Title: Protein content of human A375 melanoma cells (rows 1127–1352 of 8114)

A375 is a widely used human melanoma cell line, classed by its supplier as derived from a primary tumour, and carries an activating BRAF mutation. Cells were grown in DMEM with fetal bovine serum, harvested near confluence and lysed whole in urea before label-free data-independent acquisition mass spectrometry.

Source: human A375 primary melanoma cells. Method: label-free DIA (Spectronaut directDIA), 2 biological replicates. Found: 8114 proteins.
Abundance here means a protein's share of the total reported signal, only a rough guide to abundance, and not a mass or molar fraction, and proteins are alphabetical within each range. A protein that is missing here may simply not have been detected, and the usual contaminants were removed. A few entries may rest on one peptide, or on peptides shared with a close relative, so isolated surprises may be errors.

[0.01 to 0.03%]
gene,accession
ABHD14B,Q96IU4
ACAA1,P09110
ACAA2,P42765
ACBD3,Q9H3P7
ACOT9,Q9Y305
ACTR2,P61160
ACY1,Q03154
AGPS,O00116
AHCYL2,Q96HN2
AK3,Q9UIJ7
AMPD2,Q01433
ANXA7,P20073
AP1G1,O43747
AP1M1,Q9BXS5
AP2M1,Q96CW1
AP3B1,O00203
APMAP,Q9HDC9
APOO,Q9BUR5
ARHGEF2,Q92974
ARPC1B,O15143
ARPP19,P56211
ATG3,Q9NT62
ATP2B1,P20020
ATP5MF,P56134
BAX,Q07812
BOP1,Q14137
C11orf98,E9PRG8
CAPRIN1,Q14444
CAVIN3,Q969G5
CBR3,O75828
CCDC124,Q96CT7
CDK5,Q00535
CHCHD3,Q9NX63
CHERP,Q8IWX8
CHMP4B,Q9H444
CKAP5,Q14008
CLTB,P09497
CNDP2,Q96KP4
CORO1C,Q9ULV4
COX8A,P10176
CPNE8,Q86YQ8
CRK,P46108
CSK,P41240
CTNNA1,P35221
CTNND1,O60716
CTSC,P53634
DAP3,P51398
DDX19A,Q9NUU7
DHPS,P49366
DNAJB11,Q9UBS4
DNASE2,O00115
DPY30,Q9C005
DYNLRB1,Q9NP97
EEF1E1,O43324
ELAPOR1,Q6UXG2
ELOC,Q15369
EPB41L2,O43491
ESYT1,Q9BSJ8
EXOSC2,Q13868
EXOSC3,Q9NQT5
EXOSC4,Q9NPD3
EXOSC6,Q5RKV6
EXOSC8,Q96B26
EZR,P15311
FAM120A,Q9NZB2
FAM3C,Q92520
FARSB,Q9NSD9
FDPS,P14324
FDXR,P22570
FIS1,Q9Y3D6
FLII,Q13045
G3BP2,Q9UN86
GAPVD1,Q14C86
GATD3,P0DPI2
GFM1,Q96RP9
GFPT1,Q06210
GMFB,P60983
GNE,Q9Y223
GNG12,Q9UBI6
GRPEL1,Q9HAV7
GSDMD,P57764
GTF2I,P78347
H1-5,P16401
HEXA,P06865
HLA-C,P10321
HMBS,P08397
HMGA2,P52926
HSP90AA4P,Q58FG1
IDE,P14735
IFI16,Q16666
IMPA1,P29218
IPO4,Q8TEX9
IPO9,Q96P70
IRF2BPL,Q9H1B7
LAMTOR1,Q6IAA8
LMAN1,P49257
LSM12,Q3MHD2
LUC7L,Q9NQ29
LZTS1,Q9Y250
M6PR,P20645
MAOB,P27338
MCM4,P33991
METTL3,Q86U44
MPI,P34949
MRI1,Q9BV20
MRPS22,P82650
MRPS34,P82930
MTDH,Q86UE4
MTREX,P42285
MYH11,P35749
MYO1C,O00159
NAA50,Q9GZZ1
NDUFA13,Q9P0J0
NDUFB1,O75438
NDUFB11,Q9NX14
NDUFB8,O95169
NDUFS7,O75251
NHLRC2,Q8NBF2
NIPSNAP2,O75323
NNT,Q13423
NOL6,Q9H6R4
NPLOC4,Q8TAT6
NUBP2,Q9Y5Y2
NUMA1,Q14980
NUP155,O75694
NUP88,Q99567
NUP98,P52948
OCIAD1,Q9NX40
OGDH,Q02218
OGFR,Q9NZT2
OXCT1,P55809
PACSIN3,Q9UKS6
PAK2,Q13177
PARN,O95453
PBDC1,Q9BVG4
PCK2,Q16822
PCNP,Q8WW12
PDE12,Q6L8Q7
PHC2,Q8IXK0
PLP2,Q04941
PMM2,O15305
PNN,Q9H307
POLR1C,O15160
POLR2E,P19388
PPA2,Q9H2U2
PPIH,O43447
PPME1,Q9Y570
PPP2R2A,P63151
PPP3CA,Q08209
PPP5C,P53041
PRDX4,Q13162
PRMT5,O14744
PRPF31,Q8WWY3
PRPF6,O94906
PRPS2,P11908
PRUNE1,Q86TP1
PSMD9,O00233
QKI,Q96PU8
RAB43,Q86YS6
RANBP2,P49792
RBM10,P98175
RBM25,P49756
RPA3,P35244
RPF2,Q9H7B2
RPL36AL,Q969Q0
RPS6KA3,P51812
RRBP1,Q9P2E9
SAFB2,Q14151
SAMM50,Q9Y512
SAP18,O00422
SDHB,P21912
SEC24C,P53992
SEC61B,P60468
SF3B4,Q15427
SH3BGRL,O75368
SH3GL1,Q99961
SLC1A5,Q15758
SLC25A13,Q9UJS0
SLC25A22,Q9H936
SLC25A24,Q6NUK1
SLC25A6,P12236
SLC26A2,P50443
SMARCE1,Q969G3
SMC3,Q9UQE7
SMS,P52788
SNRNP40,Q96DI7
SNX2,O60749
SNX3,O60493
SRP72,O76094
STK24,Q9Y6E0
STT3A,P46977
SUCLA2,Q9P2R7
SUGT1,Q9Y2Z0
SUMF2,Q8NBJ7
SURF6,O75683
TCERG1,O14776
TFRC,P02786
THYN1,Q9P016
TM9SF3,Q9HD45
TMED10,P49755
TMED9,Q9BVK6
TNPO2,O14787
TOMM70,O94826
TOP1,P11387
TPP1,O14773
TRMT10C,Q7L0Y3
TRMT112,Q9UI30
TSN,Q15631
TSPAN31,Q12999
TXNL1,O43396
UBE3C,Q15386
UBFD1,O14562
UBLCP1,Q8WVY7
UCHL3,P15374
UGDH,O60701
UROD,P06132
USO1,O60763
USP10,Q14694
VDAC3,Q9Y277
WDR12,Q9GZL7
WDR18,Q9BV38
WDR36,Q8NI36
XPC,Q01831
ZNF207,O43670
ZNRD2,O60232
ZPR1,O75312